Protein content of cerebral tissue from control rats (Rattus norvegicus) [1-265 of 2127]

Cerebral tissue was taken from control rats in a study of post-stroke depression, a condition the authors modelled by carotid artery embolization combined with chronic sleep deprivation. These animals received neither procedure. The tissue was extracted in a mild NP-40 detergent buffer, and the soluble supernatant was digested with trypsin and measured by label-free LC-MS/MS.

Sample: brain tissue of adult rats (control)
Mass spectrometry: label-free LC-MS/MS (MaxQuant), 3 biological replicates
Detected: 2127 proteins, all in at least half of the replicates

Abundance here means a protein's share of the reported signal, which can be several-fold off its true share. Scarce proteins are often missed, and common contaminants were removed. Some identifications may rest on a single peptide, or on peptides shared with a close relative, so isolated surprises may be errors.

Tubulin beta chain (Tubb4b): 63000 ppm; Actin, cytoplasmic 2 (Actg1): 36000 ppm; Creatine kinase B-type (Ckb): 25000 ppm; Dihydropyrimidinase-related protein 2 (Dpysl2): 24000 ppm; Pyruvate kinase PKM (Pkm): 21000 ppm; 14-3-3 protein zeta/delta (Ywhaz): 16000 ppm; Fructose-bisphosphate aldolase A (Aldoa): 14000 ppm; Heat shock cognate 71 kDa protein (Hspa8): 13000 ppm; Tubulin beta-2A chain (Tubb2a): 13000 ppm; Clathrin heavy chain (Cltc): 12000 ppm; ATP synthase subunit beta (Atp5f1b): 11000 ppm; phosphopyruvate hydratase (Eno1): 11000 ppm; Triosephosphate isomerase (Tpi1): 11000 ppm; Synapsin-1 (Syn1): 10000 ppm; Malate dehydrogenase, cytoplasmic (Mdh1): 10000 ppm; Calcium/calmodulin-dependent protein kinase type II subunit alpha (Camk2a): 9900 ppm; Malate dehydrogenase, mitochondrial (Mdh2): 9900 ppm; Myelin basic protein (Mbp): 9700 ppm; Phosphoglycerate kinase 1 (Pgk1): 9200 ppm; Sodium/potassium-transporting ATPase subunit alpha-3 (Atp1a3): 8400 ppm; ATP synthase F(1) complex subunit alpha, mitochondrial (Atp5f1a): 8300 ppm; Gamma-enolase (Eno2): 8200 ppm; Spectrin alpha chain, non-erythrocytic 1 (Sptan1): 7400 ppm; Microtubule-associated protein (Map2): 6800 ppm; Peptidyl-prolyl cis-trans isomerase A (Ppia): 6600 ppm; Cofilin-1 (Cfl1): 6400 ppm.
ADP/ATP translocase (Slc25a4): 6400 ppm; Tubulin beta-3 chain (Tubb3): 6300 ppm; Aspartate aminotransferase, mitochondrial (Got2): 6200 ppm; Phosphatidylethanolamine-binding protein 1 (Pebp1): 6100 ppm; Heat shock protein HSP 90-alpha (Hsp90aa1): 6000 ppm; Glutamine synthetase (Glul): 5900 ppm; Aspartate aminotransferase, cytoplasmic (Got1): 5800 ppm; Ubiquitin carboxyl-terminal hydrolase isozyme L1 (Uchl1): 5700 ppm; L-lactate dehydrogenase (Ldha): 5500 ppm; Vesicle-fusing ATPase (Nsf): 5500 ppm; Aconitate hydratase, mitochondrial (Aco2): 5500 ppm; Syntaxin-binding protein 1 (Stxbp1): 5300 ppm; Phosphoglycerate mutase 1 (Pgam1): 5300 ppm; V-type proton ATPase catalytic subunit A (Atp6v1a): 5000 ppm; Glucose-6-phosphate isomerase (Gpi): 5000 ppm; L-lactate dehydrogenase B chain (Ldhb): 4900 ppm; Hexokinase-1 (Hk1): 4700 ppm; Rab GDP dissociation inhibitor alpha (Gdi1): 4600 ppm; Fructose-bisphosphate aldolase C (Aldoc): 4500 ppm; P62161: 4400 ppm; 14-3-3 protein epsilon (Ywhae): 4400 ppm; Elongation factor 1-alpha (Eef1a1l1): 4300 ppm; Protein kinase C and casein kinase substrate in neurons protein 1 (Pacsin1): 4100 ppm; Synapsin II (Syn2): 4000 ppm; Tubulin beta-5 chain (Tubb5): 4000 ppm; V-type proton ATPase subunit B, brain isoform (Atp6v1b2): 4000 ppm.
Microtubule-associated protein 1A (Map1a): 3900 ppm; ATP-dependent 6-phosphofructokinase (Pfkp): 3600 ppm; B4F7C2: 3600 ppm; Cytoplasmic dynein 1 heavy chain 1 (Dync1h1): 3500 ppm; Tubulin alpha-4A chain (Tuba4a): 3500 ppm; Creatine kinase U-type, mitochondrial (Ckmt1): 3500 ppm; 14-3-3 protein gamma (Ywhag): 3400 ppm; Citrate synthase (Cs): 3200 ppm; A0A0G2JV81: 3100 ppm; Alpha-1,4 glucan phosphorylase (Pygb): 3100 ppm; Protein phosphatase 3 catalytic subunit alpha (Ppp3ca): 3100 ppm; Dihydropyrimidinase-related protein 1 (Crmp1): 3100 ppm; Rab GDP dissociation inhibitor beta (Gdi2): 3100 ppm; Heat shock protein HSP 90-beta (Hsp90ab1): 2900 ppm; 14-3-3 protein eta (Ywhah): 2800 ppm; Beta-synuclein (Sncb): 2700 ppm; 2',3'-cyclic-nucleotide 3'-phosphodiesterase (Cnp): 2700 ppm; 60 kDa heat shock protein, mitochondrial (Hspd1): 2600 ppm; Glutamate dehydrogenase 1, mitochondrial (Glud1): 2600 ppm; Cytochrome c, somatic like 2 (Cycsl2): 2600 ppm; Spectrin beta chain (Sptbn1): 2600 ppm; Actin, alpha cardiac muscle 1 (Actc1): 2500 ppm; Sodium/potassium-transporting ATPase subunit beta-1 (Atp1b1): 2500 ppm; Nucleoside diphosphate kinase A (Nme1): 2300 ppm; Excitatory amino acid transporter 2 (Slc1a2): 2300 ppm; Endophilin-A1 (Sh3gl2): 2200 ppm.
Guanine nucleotide-binding protein G(I)/G(S)/G(T) subunit beta-1 (Gnb1): 2200 ppm; Non-selective voltage-gated ion channel VDAC1 (Vdac1): 2200 ppm; D3ZSF3: 2100 ppm; Protein phosphatase 2 scaffold subunit A alpha (Ppp2r1a): 2100 ppm; ATP-dependent 6-phosphofructokinase (Pfkm): 2100 ppm; Ras-related protein Rab-3A (Rab3a): 2100 ppm; Guanine nucleotide-binding protein G(o) subunit alpha (Gnao1): 2100 ppm; calcium/calmodulin-dependent protein kinase (Camk2b): 2000 ppm; AP-2 complex subunit beta (Ap2b1): 2000 ppm; Guanine deaminase (Gda): 2000 ppm; Microtubule-associated protein 1B (Map1b): 2000 ppm; AP-2 complex subunit alpha-2 (Ap2a2): 2000 ppm; Synaptophysin (Syp): 2000 ppm; Peroxiredoxin-6 (Prdx6): 1900 ppm; Peroxiredoxin-2 (Prdx2): 1900 ppm; Microtubule-associated protein tau (Mapt): 1900 ppm; Septin (Septin7): 1900 ppm; Synaptotagmin-1 (Syt1): 1900 ppm; 4-aminobutyrate aminotransferase, mitochondrial (Abat): 1800 ppm; Microtubule-associated protein 6 (Map6): 1800 ppm; Isocitrate dehydrogenase [NAD] subunit alpha, mitochondrial (Idh3a): 1800 ppm; ATPase H+ transporting V1 subunit E1 (Atp6v1e1): 1800 ppm; Tubulin polymerization-promoting protein (Tppp): 1700 ppm; Fascin (Fscn1): 1700 ppm; Neurochondrin (Ncdn): 1700 ppm; Septin (Septin5): 1700 ppm.
Elongation factor 1-alpha 2 (Eef1a2): 1700 ppm; Ubiquitin-like modifier-activating enzyme 1 (Uba1): 1700 ppm; Glutathione S-transferase Mu 7 (Gstm7): 1600 ppm; Transketolase (Tkt): 1600 ppm; Alpha-synuclein (Snca): 1600 ppm; Heat shock 70 kDa protein 4 (Hspa4): 1600 ppm; AP-2 complex subunit mu (Ap2m1): 1500 ppm; Cytochrome c oxidase subunit 2 (Mt-co2): 1500 ppm; Transitional endoplasmic reticulum ATPase (Vcp): 1500 ppm; Glutathione S-transferase Mu 1 (Gstm1): 1500 ppm; G3V741: 1400 ppm; Sodium/potassium-transporting ATPase subunit alpha-1 (Atp1a1): 1400 ppm; Synaptojanin-1 (Synj1): 1400 ppm; Rho GDP-dissociation inhibitor 1 (Arhgdia): 1400 ppm; Parkinson disease protein 7 homolog (Park7): 1400 ppm; Dihydrolipoyl dehydrogenase, mitochondrial (Dld): 1300 ppm; Brain acid soluble protein 1 (Basp1): 1300 ppm; WD repeat-containing protein 1 (Wdr1): 1300 ppm; Amphiphysin (Amph): 1300 ppm; ADP/ATP translocase 2 (Slc25a5): 1300 ppm; Pyruvate dehydrogenase E1 component subunit alpha (Pdha1): 1300 ppm; Elongation factor 1-gamma (Eef1g): 1300 ppm; Dynamin-1-like protein (Dnm1l): 1300 ppm; Dihydrolipoyllysine-residue acetyltransferase component of pyruvate dehydrogenase complex, mitochondrial (Dlat): 1300 ppm; Peptidyl-prolyl cis-trans isomerase FKBP1A (Fkbp1a): 1300 ppm; Sodium/potassium-transporting ATPase subunit alpha-2 (Atp1a2): 1300 ppm.
Myc box-dependent-interacting protein 1 (Bin1): 1300 ppm; Pyruvate dehydrogenase E1 component subunit beta, mitochondrial (Pdhb): 1300 ppm; Aminopeptidase (Npepps): 1200 ppm; Transgelin-3 (Tagln3): 1200 ppm; Peroxiredoxin-5, mitochondrial (Prdx5): 1200 ppm; Macrophage migration inhibitory factor (Mif): 1200 ppm; Dihydropyrimidinase-related protein 5 (Dpysl5): 1200 ppm; 14-3-3 protein theta (Ywhaq): 1200 ppm; V-type proton ATPase subunit a (Atp6v0a1): 1200 ppm; Zero beta-globin (Q63011): 1200 ppm; ATP synthase peripheral stalk subunit OSCP, mitochondrial (Atp5po): 1100 ppm; Peroxiredoxin-1 (Prdx1l1): 1100 ppm; Synaptosome associated protein 91 (Snap91): 1100 ppm; Carbonic anhydrase 2 (Ca2): 1100 ppm; Cullin-associated NEDD8-dissociated protein 1 (Cand1): 1100 ppm; V-type proton ATPase subunit G (Atp6v1g2): 1100 ppm; Cytochrome c oxidase subunit 5A, mitochondrial (Cox5a): 1100 ppm; Heat shock 70 kDa protein 12A (Hspa12a): 1100 ppm; Superoxide dismutase [Mn], mitochondrial (Sod2): 1100 ppm; Hemoglobin subunit beta-2 (P11517): 1100 ppm; Cytochrome b-c1 complex subunit 1, mitochondrial (Uqcrc1): 1100 ppm; Reticulon-1 (Rtn1): 1000 ppm; Calcium-dependent secretion activator 1 (Cadps): 1000 ppm; ATP synthase peripheral stalk subunit d, mitochondrial (Atp5pd): 1000 ppm; Serine/threonine-protein phosphatase (Ppp2cal1): 1000 ppm; Heat shock protein 105 kDa (Hsph1): 1000 ppm.
Elongation factor 2 (Eef2): 1000 ppm; Glutaminase kidney isoform, mitochondrial (Gls): 1000 ppm; Adenosine 5'-monophosphoramidase HINT1 (Hint1): 1000 ppm; Septin-11 (Septin11): 1000 ppm; Acyl-CoA-binding protein (Dbi): 1000 ppm; 14-3-3 protein beta/alpha (Ywhab): 990 ppm; Visinin-like protein 1 (Vsnl1): 990 ppm; NADH-ubiquinone oxidoreductase 75 kDa subunit, mitochondrial (Ndufs1): 990 ppm; Cytochrome c oxidase subunit 4 isoform 1, mitochondrial (Cox4i1): 990 ppm; Tropomyosin alpha-3 chain (Tpm3): 980 ppm; Adenylyl cyclase-associated protein 1 (Cap1): 970 ppm; Profilin-1 (Pfn1): 970 ppm; cAMP-dependent protein kinase type II-beta regulatory subunit (Prkar2b): 960 ppm; Ras-related C3 botulinum toxin substrate 1 (Rac1): 960 ppm; Stress-induced-phosphoprotein 1 (Stip1): 950 ppm; Non-selective voltage-gated ion channel VDAC2 (Vdac2): 950 ppm; Nck-associated protein 1 (Nckap1): 950 ppm; NSF attachment protein beta (Napb): 950 ppm; Cytochrome b-c1 complex subunit 2, mitochondrial (Uqcrc2): 930 ppm; Ketimine reductase mu-crystallin (Crym): 930 ppm; Electrogenic aspartate/glutamate antiporter SLC25A12, mitochondrial (Slc25a12): 920 ppm; Isocitrate dehydrogenase [NAD] subunit beta, mitochondrial (Idh3B): 910 ppm; ATP synthase F(1) complex subunit gamma, mitochondrial (Atp5f1c): 910 ppm; Ubiquitin thioesterase OTUB1 (Otub1): 900 ppm; Glutathione S-transferase (Gstp1): 890 ppm; Contactin-1 (Cntn1): 890 ppm.
Adenylate kinase isoenzyme 1 (Ak1): 880 ppm; Calreticulin (Calr): 870 ppm; V-type proton ATPase subunit (Atp6v0d1): 870 ppm; NDRG family member 2 (Ndrg2): 870 ppm; Neuron-specific calcium-binding protein hippocalcin (Hpca): 870 ppm; Myotrophin (Mtpn): 860 ppm; Mitogen-activated protein kinase 1 (Mapk1): 840 ppm; Dihydropyrimidinase-related protein 4 (Dpysl4): 840 ppm; Succinate-CoA ligase subunit beta (Sucla2): 820 ppm; Protein disulfide-isomerase A3 (Pdia3): 820 ppm; Vesicle-associated membrane protein 2 (Vamp2): 810 ppm; AP-2 complex subunit alpha (Ap2a1): 810 ppm; Doublecortin-like kinase 1 (Dclk1): 800 ppm; Platelet-activating factor acetylhydrolase IB subunit alpha2 (Pafah1b2): 790 ppm; Cytosolic acyl coenzyme A thioester hydrolase (Acot7): 790 ppm; Syntaxin-1B (Stx1b): 790 ppm; Endoplasmic reticulum chaperone BiP (Hspa5): 780 ppm; Apolipoprotein E (Apoe): 780 ppm; Spectrin beta chain (Sptbn2): 770 ppm; Stress-70 protein, mitochondrial (Hspa9): 770 ppm; Actinin alpha 4 (Actn4): 760 ppm; Rap1 GTPase-GDP dissociation stimulator 1 (Rap1gds1): 740 ppm; Actin-related protein 2/3 complex subunit 1A (Arpc1a): 740 ppm; Coronin-1A (Coro1a): 730 ppm; GTP-binding nuclear protein Ran (Ran): 720 ppm; Ubiquitin carboxyl-terminal hydrolase (Usp5): 720 ppm.
Adducin 1 (Add1): 720 ppm; Neuromodulin (Gap43): 720 ppm; Dihydropteridine reductase (Qdpr): 710 ppm; A0A096MJE6: 700 ppm; Glycerol-3-phosphate dehydrogenase [NAD(+)], cytoplasmic (Gpd1): 690 ppm; Myelin proteolipid protein (Plp1): 690 ppm; Aldo-keto reductase family 1 member B1 (Akr1b1): 690 ppm; Septin (Septin6): 680 ppm; V-type proton ATPase subunit C 1 (Atp6v1c1): 680 ppm; Cytoplasmic FMR1-interacting protein (Cyfip2): 680 ppm; Eukaryotic initiation factor 4A-II (Eif4a2): 680 ppm; ATP synthase peripheral stalk subunit b, mitochondrial (Atp5pb): 670 ppm; Translationally-controlled tumor protein (Tpt1): 670 ppm; B2RZD6: 670 ppm; 1-phosphatidylinositol 4,5-bisphosphate phosphodiesterase beta-1 (Plcb1): 670 ppm; Nucleoside diphosphate kinase B (Nme2): 670 ppm; D3ZD09: 670 ppm; Synaptic vesicle glycoprotein 2A (Sv2a): 660 ppm; PHD finger protein 24 (Phf24): 650 ppm; Succinate dehydrogenase [ubiquinone] flavoprotein subunit, mitochondrial (Sdha): 640 ppm; Serine/threonine-protein phosphatase PP1-beta catalytic subunit (Ppp1cb): 640 ppm; Ras-related protein Rab-6B (Rab6b): 630 ppm; Synaptosomal-associated protein 25 (Snap25): 630 ppm; Dual specificity mitogen-activated protein kinase kinase 1 (Map2k1): 620 ppm; Purine nucleoside phosphorylase (Pnp): 620 ppm; Secernin-1 (Scrn1): 620 ppm.
ATP-citrate synthase (Acly): 620 ppm; Dihydropyrimidinase-related protein 3 (Dpysl3): 620 ppm; Aldo-keto reductase family 1 member A1 (Akr1a1): 620 ppm; T-complex protein 1 subunit epsilon (Cct5): 610 ppm; Cytochrome c oxidase subunit 6C-2 (Cox6c2): 610 ppm; Heterogeneous nuclear ribonucleoprotein K (Hnrnpk): 610 ppm; Dmx-like 2 (Dmxl2): 610 ppm; Actin-related protein 3 (Actr3): 610 ppm; Acetyl-CoA acetyltransferase, mitochondrial (Acat1): 600 ppm; Elongation factor Tu, mitochondrial (Tufm): 600 ppm; T-complex protein 1 subunit gamma (Cct3): 600 ppm; Guanine nucleotide-binding protein G(I)/G(S)/G(T) subunit beta-2 (Gnb2): 590 ppm; V-type proton ATPase subunit H (Atp6v1h): 590 ppm; Eukaryotic translation initiation factor 5A-1 (Eif5a): 590 ppm; Protein S100-B (S100b): 590 ppm; CaM kinase-like vesicle-associated protein (Camkv): 590 ppm; ES1 protein homolog, mitochondrial (P56571): 580 ppm; Adenylyl cyclase-associated protein 2 (Cap2): 580 ppm; T-complex protein 1 subunit theta (Cct8): 580 ppm; Sarcoplasmic/endoplasmic reticulum calcium ATPase 2 (Atp2a2): 570 ppm; Heat shock 70 kDa protein 4L (Hspa4l): 570 ppm; Pyridoxal kinase (Pdxk): 570 ppm; NADH dehydrogenase [ubiquinone] flavoprotein 1, mitochondrial (Ndufv1): 570 ppm; Serine/threonine-protein kinase PAK 1 (Pak1): 560 ppm; Nipsnap1 protein (Nipsnap1): 560 ppm; Neuronal membrane glycoprotein M6-a (Gpm6a): 550 ppm.
Heat shock protein 90 beta family member 1 (Hsp90b1): 550 ppm; Cytochrome c oxidase subunit 6A1, mitochondrial (Cox6a1): 550 ppm; Hypoxanthine-guanine phosphoribosyltransferase (Hprt1): 550 ppm; Astrocytic phosphoprotein PEA-15 (Pea15): 540 ppm; Fatty acid synthase (Fasn): 540 ppm.

Cytoskeletal proteins (tubulins, cytoplasmic actin), glycolytic enzymes and brain creatine kinase lead the list. They sit alongside neuron-specific proteins such as synapsin-1, CaMKII alpha, gamma-enolase and syntaxin-binding protein 1, and myelin basic protein from white matter. A detergent-soluble extract may under-represent poorly solubilized membrane and cytoskeletal proteins.